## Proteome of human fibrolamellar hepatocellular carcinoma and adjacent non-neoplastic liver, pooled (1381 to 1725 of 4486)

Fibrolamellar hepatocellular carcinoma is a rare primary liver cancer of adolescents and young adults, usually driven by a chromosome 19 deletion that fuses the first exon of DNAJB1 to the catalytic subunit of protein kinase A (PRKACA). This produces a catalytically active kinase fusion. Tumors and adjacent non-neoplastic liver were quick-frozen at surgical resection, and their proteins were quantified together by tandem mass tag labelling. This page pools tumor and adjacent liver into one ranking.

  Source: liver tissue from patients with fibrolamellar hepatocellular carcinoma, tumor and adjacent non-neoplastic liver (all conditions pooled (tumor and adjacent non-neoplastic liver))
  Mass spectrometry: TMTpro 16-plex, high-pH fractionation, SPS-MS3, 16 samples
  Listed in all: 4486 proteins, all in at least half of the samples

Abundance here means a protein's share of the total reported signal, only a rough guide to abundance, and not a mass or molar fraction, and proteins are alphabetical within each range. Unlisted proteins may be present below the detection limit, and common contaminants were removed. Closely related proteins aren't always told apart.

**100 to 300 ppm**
  ABCF1
  ACBD5
  ACOX3
  ACSF3
  ADSS2
  AGO2
  AHCYL1/AHCYL2
  AIMP1
  AIMP2
  AIP
  AKR7A2
  AMACR
  ANG
  AP2S1
  ARPC1B
  ARRB1
  ATOX1
  ATP13A3
  ATP1B1
  ATP2B4
  BAG2
  BASP1
  BCL2L13
  BDH2
  BROX
  C1QBP
  CAD
  CAP2
  CCDC22
  CCDC47
  CD14
  CHDH
  CLIC2
  CLIP1
  CNN1
  COLGALT1
  COPE
  COPG2
  COPS6
  COQ9
  CORO7
  COX5B
  COX6B1
  CPQ
  CRKL
  CRP
  CSRP2
  CTSZ
  CYP4F3
  CZIB
  DAP3
  DCTN4
  DDX21
  DDX23
  DDX6
  DHRS7
  DLG1
  DNAJB11
  DNAJC11
  DNAJC7
  DNPEP
  DPM1
  DUSP3
  DYNC1LI1
  ECHDC3
  EEFSEC
  EFHD2
  EIF3F
  EIF3G
  EIF4G2
  EIF5B
  ELAVL1
  EMILIN1
  EML2
  EPS15
  ERGIC1
  ESYT2
  FARSA
  FN3K
  FNDC3A
  FUCA1
  GABARAP
  GBF1
  GET3
  GGCT
  GLUL
  GMPPA
  GMPR2
  GPS1
  GPX4
  GRB2
  GSTA1/GSTA3
  H1-2/H1-4
  HINT1
  HLA-DRB1
  HM13
  HMBS
  IDH3B
  IGF2R
  IGHG4
  ILVBL
  INF2
  IPO9
  ITGA1
  ITPA
  KIF13B
  LAMA5
  LMCD1
  LPCAT3
  MAPK1
  MAT2B
  ME1
  ME2
  MFN2
  MIX23
  MPRIP
  MSRA
  MT2A
  MTHFS
  NAP1L4
  NAPG
  NDUFA12
  NHLRC2
  NIBAN2
  NMT1
  NPLOC4
  NT5C3A
  NUCB2
  NUP205
  OCIAD1
  OLFML1
  ORM1
  OSTF1
  PALM2AKAP2
  PARVA
  PCNA
  PFAS
  PGAM5
  PHKA2
  PHPT1
  PICALM
  PIK3AP1
  PITPNB
  PLOD3
  PML
  PPCS
  PPID
  PPME1
  PPP2CA
  PPP2R2A
  PRCP
  PRMT1
  PRPSAP1
  PSAP
  PSMB10
  PTER
  PTGES2
  PTPN23
  RAB21
  RAD50
  RAP1A
  RBBP7
  RBM39
  REEP6
  RIPK1
  ROCK2
  RPL18
  RPL24
  RPL9
  RPS13
  RPS16
  RPS23
  RPS25
  RPS8
  S100A6
  SAMM50
  SARS2
  SCARB2
  SDS
  SDSL
  SEC22B
  SEC23IP
  SEPHS2
  SET/SETSIP
  SF1
  SF3A3
  SFXN2
  SLIRP
  SMU1
  SPAG9
  SRP68
  SRSF1
  SRSF6
  SSBP1
  ST6GAL1
  STAT5B
  STAU1
  STBD1
  STK24
  SUN2
  SUOX
  SVIL
  TAF15
  TARS2
  TBCA
  TECR
  THBS2
  THNSL1
  THUMPD1
  THYN1
  TJP2
  TM9SF2
  TMPO
  TOP2B
  TRAM1
  TTPA
  TXN
  UBA6
  UMPS
  UNC45A
  USP47
  VAC14
  VAMP2
  VARS2
  VBP1
  WASHC5
  XPO7
  ZC3HAV1

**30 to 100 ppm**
  ABCA6
  ADSL
  AKR1B1
  ANP32B
  APIP
  ARF6
  ARFGEF2
  ARHGEF10L
  ASMTL
  BLVRA
  C7
  C8G
  C8orf82
  CBX5
  CDH1
  CFHR1
  CHCHD3
  CNBP
  COA3
  COPS3
  CORO1C
  CSK
  CTSC
  CYBB
  DDX5
  DDX60
  DGLUCY
  DUSP12
  DYNLL2
  EIF4A3
  ETHE1
  EXOC4
  FAM162A
  FBLN2
  FGGY
  FIS1
  GBA1
  GCLM
  GLS
  GNA13
  GPX2
  GRIPAP1
  GYG1
  HDGFL3
  HK2
  HMOX2
  HRG
  IDI1
  IFIT3
  ISOC2
  LAMA4
  LGALS3
  LIPA
  LRRC47
  LXN
  LYZ
  MACROH2A2
  MAN2B1
  METAP2
  MPC2
  MRE11
  MTREX
  MYBBP1A
  NAA15
  NAGK
  NDUFA13
  NDUFA8
  NDUFS8
  NEK9
  NFKB1
  NID1
  NSUN2
  NUCB1
  NUDT16
  OAS3
  OXSM
  PALM3
  PDLIM2
  PFKM
  PLIN4
  PPM1A
  PPP2R5D
  PREB
  PRPF19
  PRPF40A
  PTPRC
  RAB5C
  RAI14
  RAPH1
  RBM4/RBM4B
  RPL23
  RPL35A
  RPLP2
  SAE1
  SEPHS1
  SEPSECS
  SERPIND1
  SERPINF2
  SH3BGRL
  SHFL
  SLC25A24
  SLC3A2
  SNRPE
  SORBS3
  SRPRB
  SSR3
  STOML2
  TCERG1
  TES
  TSNAX
  TUBB6
  UBA2
  UBA7
  UFSP2
  VAPB
  XPOT
  ZYX